Title: Eukaryotic peptide chain release factor subunit 1 (ETF1) in Homo sapiens (entries 1 to 269 of 1078)

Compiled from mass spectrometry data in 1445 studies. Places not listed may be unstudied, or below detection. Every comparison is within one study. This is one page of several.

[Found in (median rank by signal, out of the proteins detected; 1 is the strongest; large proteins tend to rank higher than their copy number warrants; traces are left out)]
* cultured breast cell line  #77 of 6900 (1 study)
* stem cell-derived cerebral organoids  #170 of 5600 (1 study)
* MEL202 R625G-DEG cells  #230 of 7900 (1 study)
* MDA-MB-231-LM2 cells  #190 of 5600 (1 study)
* Flp-In T-REx 293 cells  #240 of 8300 (1 study)
* 1321N1 cells  #280 of 11000 (1 study)
* SNU-C5 cells (Homo sapiens with Escherichia coli)  #270 of 9100 (1 study)
* THP-1 macrophages (Homo sapiens with Vaccinia virus)  #250 of 7200 (1 study)
* SNU-C5 cells  #290 of 8000 (1 study)
* EGI-1 cells  #260 of 5800 (1 study)
* MCF7 and T47D cells  #290 of 7400 (1 study)
* fibroblasts (Homo sapiens with human cytomegalovirus)  #290 of 6600 (1 study)
* lymphoma cell lines  #350 of 9100 (1 study)
* EA.hy926 cells  #340 of 7900 (2 studies, 240 to 450)
* HFFF-TERT fibroblasts (Homo sapiens with human cytomegalovirus)  #310 of 5800 (1 study)
* SK-MEL-2 cells  #330 of 6600 (1 study)
* Flp-In 293 cells  #360 of 7700 (1 study)
* ES-2 cells  #290 of 4800 (1 study)
* HEK293A cells  #280 of 4400 (1 study)
* A375R cells  #310 of 5600 (1 study)
* OV81.2 cells  #360 of 7200 (1 study)
* T2 cells  #300 of 4700 (1 study)
* mammary xenograft tumor (Homo sapiens with Mus musculus)  #400 of 8100 (1 study)
* trophectoderm-like cells  #410 of 8600 (1 study)
* NCI-H23 cells  #330 of 5400 (2 studies, 250 to 400)
* GAMG cells  #380 of 7000 (2 studies, 310 to 440)
* LS1034 cells  #400 of 7900 (1 study)
* cultured cancer cells  #420 of 8300 (1 study)
* low-grade serous ovarian cancer cells  #270 of 3400 (1 study)
* LM2 cells  #390 of 7400 (1 study)
* SW1463 cells  #430 of 8600 (1 study)
* HFFF-TERT fibroblasts (Homo sapiens with Human betaherpesvirus 5)  #400 of 7000 (2 studies, 330 to 460)
* A549-hACE2 cells (Homo sapiens with Severe acute respiratory syndrome coronavirus 2)  #390 of 6700 (1 study)
* PSN1 cells  #450 of 8900 (1 study)
* 293T cells (Homo sapiens with Severe acute respiratory syndrome coronavirus 2)  #420 of 7600 (1 study)
* BLM cells  #420 of 7700 (1 study)
* MNT-1 cells  #360 of 5800 (2 studies, 280 to 460)
* H441 cells  #420 of 7600 (3 studies, 280 to 2000)
* dermal microvascular endothelial cells  #400 of 6700 (2 studies, 390 to 410)
* IGROV1 cells  #350 of 5200 (1 study)
* A549-hACE2 cells  #410 of 6700 (1 study)
* A2780 cells  #390 of 6100 (4 studies, 250 to 770)
* NIH:OVCAR-3 cells  #350 of 4900 (1 study)
* lentoid bodies  #470 of 8700 (1 study)
* K562 cells  #400 of 5900 (24 studies, middle half 330 to 510)
* HFFF-TERT fibroblasts  #430 of 6900 (2 studies, 230 to 630)
* SKOV3-IP1 cells  #410 of 6300 (1 study)
* HFFF-TERT fibroblasts (Homo sapiens with Vaccinia virus)  #430 of 6900 (2 studies, 220 to 640)
* kidney tubular epithelial cells  #500 of 9200 (1 study)
* HAP1 cells  #440 of 7000 (12 studies, middle half 390 to 690)
* LM3 cells  #390 of 5300 (1 study)
* ovarian clear cell carcinoma cells  #420 of 6100 (1 study)
* OVSAHO cells  #390 of 5000 (1 study)
* GP2d cells  #430 of 6200 (1 study)
* A673 cells  #420 of 5900 (2 studies, 320 to 530)
* UM-UC-3 cells  #360 of 4100 (2 studies, 340 to 370)
* QBI-293 cells  #470 of 7000 (1 study)
* HBEC3-KT cells  #380 of 4600 (1 study)
* HEK293 Flp-In cells  #520 of 8400 (1 study)
* MEG-01 cells  #480 of 7300 (2 studies, 260 to 710)
* placenta barrier model  #480 of 7000 (1 study)
* embryo  #200 of 1200 (1 study)
* A549 cells (Homo sapiens with Simian adenovirus Y25 with Severe acute respiratory syndrome coronavirus 2)  #460 of 6400 (1 study)
* urothelial cells  #500 of 7500 (1 study)
* pluripotent stem cells  #430 of 5600 (1 study)
* MFM223 and MDA-MB-231 cells  #480 of 6900 (1 study)
* urothelial cells (Homo sapiens with BK polyomavirus)  #500 of 7500 (1 study)
* tumor pericytes  #440 of 5600 (1 study)
* CHP-212 cells  #260 of 1900 (1 study)
* LN-229 cells  #260 of 2000 (2 studies, 160 to 360)
* KURAMOCHI cells  #420 of 5100 (1 study)
* Ramos cells  #400 of 4500 (5 studies, 270 to 700)
* NCH82 cells  #300 of 2600 (1 study)
* 293T cells  #440 of 5400 (2 studies, 430 to 450)
* iPSC-derived cardiomyocyte differentiation culture  #400 of 4400 (1 study)
* HPNE cells  #430 of 4900 (1 study)
* A1847 cells  #410 of 4400 (1 study)
* SK-MEL-147 cells  #550 of 8000 (1 study)
* H1299 cells  #530 of 7300 (3 studies, 250 to 740)
* T-REx-293 cells  #520 of 7100 (2 studies, 440 to 600)
* SCaBER cells  #460 of 5400 (1 study)
* patient-derived tumoroids  #510 of 6600 (1 study)
* A549 cells (Homo sapiens with Influenza B virus)  #460 of 5300 (1 study)
* JeKo-1 cells  #480 of 5500 (1 study)
* A375 cells  #490 of 5600 (16 studies, middle half 370 to 570)
* KM12SM cells  #540 of 6700 (1 study)
* HFFF2 cells (Homo sapiens with Human betaherpesvirus 5)  #540 of 6800 (1 study)
* SW480 cells  #530 of 6500 (9 studies, middle half 490 to 760)
* HT-29 cells  #560 of 7100 (6 studies, 460 to 2200)
* brain endothelial cells  #610 of 8500 (1 study)
* Patu-T cells  #350 of 2800 (1 study)
* WM239A cells  #560 of 7200 (1 study)
* BE(2)-C cells  #490 of 5400 (2 studies, 490 to 500)
* NCI-H929 cells  #620 of 8500 (1 study)
* iPSC-derived neuronal cells  #590 of 7600 (1 study)
* LUHMES cells  #460 of 4700 (2 studies, 420 to 500)
* induced pluripotent stem cells  #570 of 7000 (20 studies, middle half 490 to 700)
* CaOV3 cells  #480 of 5000 (1 study)
* OECM-1 cells  #560 of 6700 (1 study)
* TIG-3 cells  #560 of 6700 (1 study)
* MIA PaCa-2 cells  #490 of 5100 (13 studies, middle half 410 to 570)
* KM12C cells  #570 of 6800 (1 study)
* liver sinusoidal endothelial cells  #570 of 6800 (1 study)
* HEK293 cells  #510 of 5500 (52 studies, middle half 430 to 630)
* SW1990 cells  #580 of 7000 (1 study)
* JHOC-5 cells  #580 of 6900 (2 studies, 300 to 860)
* A431/CCKBR cells  #420 of 3500 (1 study)
* bladder cancer cell lines  #490 of 4900 (1 study)
* LNCaP AI cells  #580 of 6700 (1 study)
* iPS cells  #410 of 3400 (5 studies, 340 to 570)
* BT-474 cells  #540 of 5800 (4 studies, 210 to 580)
* UMRC-2 cells  #350 of 2400 (1 study)
* iPSC-derived neurons  #590 of 6800 (6 studies, 390 to 1400)
* Tig120 fibroblasts  #420 of 3500 (1 study)
* Panc 10.05 cells  #530 of 5500 (1 study)
* SUM159PT cells  #540 of 5600 (5 studies, 240 to 1700)
* A549 cells (Homo sapiens with Influenza A virus)  #600 of 7100 (4 studies, 420 to 1300)
* 1BR3-hTERT cells  #620 of 7400 (1 study)
* MelJuSo cells  #510 of 5000 (2 studies, 480 to 550)
* TT cells  #650 of 8100 (1 study)
* cardiac endothelial cells  #670 of 8400 (1 study)
* Panc-1 cells  #550 of 5600 (8 studies, middle half 490 to 610)
* limbal epithelial stem cells  #470 of 4100 (1 study)
* HMy2.C1R cells  #650 of 7700 (1 study)
* NALM-6 cells  #670 of 8100 (1 study)
* MDA-MB-415 cells  #470 of 4000 (1 study)
* HUVEC-CS cells  #570 of 5900 (1 study)
* liver endothelial cells  #680 of 8400 (1 study)
* mammary epithelial and breast cancer cell lines  #490 of 4300 (1 study)
* Calu-3 cells (Homo sapiens with Severe acute respiratory syndrome coronavirus 2)  #640 of 7400 (4 studies, 420 to 860)
* A549 cells  #590 of 6200 (33 studies, middle half 430 to 760)
* Jurkat cells  #560 of 5600 (19 studies, middle half 470 to 750)
* hTERT RPE-1 cells  #630 of 7100 (3 studies, 510 to 760)
* MCF7-TR cells  #420 of 3100 (1 study)
* COR-L24 cells  #700 of 8500 (1 study)
* maternal-fetal contact region  #260 of 1200 (1 study)
* embryonic stem cells  #640 of 7100 (6 studies, 300 to 1300)
* MKN45 cells  #370 of 2400 (1 study)
* OKF6/TERT1 cells  #490 of 4100 (1 study)
* MAST109 cells  #710 of 8700 (1 study)
* kidney endothelial cells  #700 of 8500 (1 study)
* cultured adipocytes  #590 of 6000 (1 study)
* lung endothelial cells  #700 of 8500 (1 study)
* medulloblastoma tumor  #700 of 8300 (1 study)
* pancreatic stellate cells  #500 of 4200 (1 study)
* DU145 cells  #610 of 6200 (2 studies, 340 to 890)
* hESC-derived organoids  #660 of 7200 (1 study)
* HUVEC  #610 of 6000 (7 studies, 260 to 1100)
* RKO cells  #570 of 5200 (9 studies, middle half 430 to 680)
* SH-SY5Y cells  #660 of 7100 (16 studies, middle half 550 to 890)
* neural stem cells  #720 of 8400 (2 studies, 470 to 970)
* Mast97 cells  #740 of 8700 (1 study)
* OPM-2 cells  #720 of 8100 (1 study)
* HFE145 cells  #390 of 2400 (1 study)
* Huh7 cells (Homo sapiens with SARS coronavirus)  #640 of 6500 (1 study)
* SCC13 cells  #530 of 4400 (1 study)
* BT-20 cells  #630 of 6000 (2 studies, 590 to 660)
* MDA-MB-468 cells  #600 of 5600 (5 studies, 150 to 1100)
* HEK293T cells  #580 of 5100 (48 studies, middle half 480 to 780)
* LP-1 cells  #730 of 8100 (1 study)
* BEAS-2B cells  #580 of 5100 (2 studies, 350 to 810)
* LPS141 cells  #660 of 6600 (1 study)
* renal proximal tubular epithelial cells (Homo sapiens with BK polyomavirus)  #700 of 7500 (1 study)
* SW620 cells  #580 of 5000 (6 studies, 400 to 930)
* NB1 cells  #750 of 8300 (2 studies, 630 to 860)
* LNCaP cells  #580 of 5000 (8 studies, middle half 520 to 620)
* iPSC-derived endothelial cells  #670 of 6700 (1 study)
* HCT-15 cells  #600 of 5400 (1 study)
* KCNR cells  #770 of 8700 (1 study)
* NCI-H1975 cells  #610 of 5500 (2 studies, 580 to 650)
* U251 cells  #610 of 5400 (3 studies, 490 to 740)
* prostate cancer cells  #700 of 7100 (3 studies, 490 to 1400)
* LX-2 cells  #710 of 7300 (2 studies, 590 to 830)
* dental pulp stem cells  #550 of 4400 (1 study)
* MM.1S cells  #630 of 5600 (8 studies, middle half 500 to 830)
* H4 cells  #600 of 5100 (1 study)
* OVCAR-8 cells  #660 of 6000 (3 studies, 530 to 800)
* HepG2 cells  #650 of 5800 (21 studies, middle half 510 to 840)
* renal proximal tubular epithelial cells  #740 of 7500 (1 study)
* PC-3 and PC-3M cells  #440 of 2600 (1 study)
* blood outgrowth endothelial cells  #780 of 8300 (1 study)
* LS180 cells  #890 of 11000 (1 study)
* MKN cells  #400 of 2200 (1 study)
* U2OS cells  #610 of 5000 (19 studies, middle half 510 to 850)
* glioma stem cells  #630 of 5300 (2 studies, 390 to 870)
* Kasumi-1 cells  #580 of 4500 (3 studies, 480 to 1000)
* umbilical vein endothelial cells  #560 of 4100 (6 studies, 360 to 1000)
* HCT116 cells  #620 of 5100 (34 studies, middle half 520 to 710)
* pancreatic cancer cells  #680 of 6300 (3 studies, 220 to 1100)
* keratinocytes  #560 of 4100 (6 studies, 300 to 1000)
* HFFF2 cells  #720 of 6700 (1 study)
* WI-38 cells  #450 of 2500 (1 study)
* N/TERT keratinocytes  #610 of 4700 (1 study)
* HT-1080 cells  #640 of 5000 (5 studies, 330 to 1000)
* brain microvascular endothelial cells  #630 of 4900 (5 studies, 480 to 740)
* DLD-1 cells  #560 of 3800 (9 studies, middle half 480 to 650)
* BJ-5ta cells  #730 of 6400 (1 study)
* AML cells  #700 of 5800 (4 studies, 400 to 1800)
* C1R cells  #430 of 2200 (1 study)
* articular chondrocytes  #780 of 7200 (1 study)
* NT2 cells  #710 of 6100 (2 studies, 610 to 820)
* DAOY cells  #700 of 5900 (2 studies, 270 to 1100)
* MV4-11 cells  #730 of 6300 (6 studies, 320 to 920)
* SeAx cells  #540 of 3500 (1 study)
* PNT1A cells  #670 of 5300 (1 study)
* urothelial tumoroids  #570 of 3800 (1 study)
* U-87 MG cells  #670 of 5200 (4 studies, 290 to 720)
* iPSC-derived neural cells  #850 of 8300 (1 study)
* SK-MEL-28 cells  #780 of 7000 (2 studies, 540 to 1000)
* iPSC-derived dopaminergic neurons  #870 of 8800 (1 study)
* KM12 cells  #700 of 5500 (2 studies, 520 to 870)
* THP-1 cells (Homo sapiens with Semliki Forest virus)  #660 of 4900 (1 study)
* NCI-H2030 cells  #710 of 5600 (2 studies, 610 to 800)
* KBM-7 cells  #820 of 7500 (1 study)
* H4 neuroglioma cells  #560 of 3500 (1 study)
* RD cells (Homo sapiens with Enterovirus A71)  #480 of 2600 (1 study)
* AC16 cells  #770 of 6500 (2 studies, 680 to 850)
* organotypic epidermis  #780 of 6700 (1 study)
* LS174T cells  #660 of 4700 (2 studies, 600 to 710)
* T24 cells  #640 of 4400 (4 studies, 480 to 1200)
* H1688 cells  #450 of 2200 (1 study)
* IMR-90 cells  #830 of 7500 (1 study)
* bone marrow stromal stem cells  #590 of 3700 (1 study)
* T47D cells  #630 of 4300 (8 studies, middle half 440 to 710)
* MCF10A cells  #570 of 3400 (11 studies, middle half 470 to 750)
* Huh1 cells  #740 of 5900 (2 studies, 690 to 800)
* MCF-7 cells  #630 of 4200 (37 studies, middle half 540 to 690)
* neuroblastoma cells  #600 of 3800 (1 study)
* Ewing sarcoma cells  #830 of 7300 (1 study)
* iPSC-derived midbrain progenitor cells  #800 of 6700 (1 study)
* 92-1 cells  #530 of 2900 (1 study)
* RPE1 cells  #540 of 3000 (5 studies, 450 to 1300)
* NCI-H1568 cells  #830 of 7200 (1 study)
* differentiated neural progenitor cells  #760 of 5900 (1 study)
* TEX cells  #810 of 6800 (1 study)
* SaOS-2 cells  #730 of 5400 (2 studies, 650 to 810)
* epidermis of skin equivalent  #600 of 3700 (1 study)
* endothelial colony forming cells  #910 of 8300 (1 study)
* NT2-D1 cells  #690 of 4800 (1 study)
* OMM2.5 cells  #580 of 3400 (1 study)
* SK-OV-3 cells  #660 of 4400 (4 studies, 260 to 1500)
* iPSC-derived neural stem cells  #390 of 1500 (1 study)
* MM6 cells  #770 of 5900 (1 study)
* WPMY-1 cells  #550 of 3100 (1 study)
* brain organoids (Homo sapiens with Oropouche virus)  #720 of 5200 (1 study)
* bone marrow reticulocytes  #420 of 1700 (1 study)
* SK-MEL-239 cells  #690 of 4700 (1 study)
* A431 cells  #790 of 6200 (4 studies, 370 to 1100)
* monocyte-derived mature dendritic cells (Homo sapiens with Human alphaherpesvirus 1)  #630 of 3900 (1 study)
* SK-N-BE(2) cells  #820 of 6600 (2 studies, 790 to 850)
* SIG-M5 cells  #770 of 5800 (1 study)
* ARPE-19 cells  #820 of 6600 (2 studies, 670 to 970)
* HK-2 cells  #690 of 4600 (2 studies, 430 to 940)
* urothelial tumor cells  #620 of 3700 (1 study)
* Mono-Mac-6 cells  #780 of 6000 (1 study)
* HFE cells  #420 of 1700 (1 study)
* THP-1 cells  #680 of 4400 (19 studies, middle half 490 to 760)
* lymphoblastoid cells  #610 of 3600 (2 studies, 580 to 640)
* adrenal gland  #810 of 6300 (3 studies, 730 to 980)
* A549-ACE2 cells (Homo sapiens with Severe acute respiratory syndrome coronavirus 2)  #770 of 5700 (3 studies, 680 to 1100)
* iPSC-derived neural stem cells (Homo sapiens with Dengue virus)  #390 of 1500 (1 study)
* SK-N-BE(2) cells (Homo sapiens with Human alphaherpesvirus 3)  #760 of 5600 (1 study)
* OCI-AML3 cells  #670 of 4300 (3 studies, 510 to 950)
* Huh-7 Lunet cells  #530 of 2700 (1 study)
* 2102Ep cells  #580 of 3200 (1 study)
* Huh7 cells (Homo sapiens with MERS coronavirus)  #850 of 6900 (1 study)
* CHLA-266 cells  #540 of 2700 (1 study)
* LN-18 cells  #490 of 2300 (1 study)
* fibroblasts  #780 of 5700 (6 studies, 550 to 960)